## A0A140VJF4, Biliverdin reductase A, Homo sapiens

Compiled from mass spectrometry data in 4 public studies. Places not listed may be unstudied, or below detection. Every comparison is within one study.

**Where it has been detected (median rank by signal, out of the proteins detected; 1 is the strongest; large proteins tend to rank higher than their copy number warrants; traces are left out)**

- coronary artery smooth muscle cells; #1300 of 3600 (2 studies, 1200 to 1400)
- blood platelets; #1500 of 4100 (1 study)
- craniopharyngioma; #2100 of 5300 (1 study)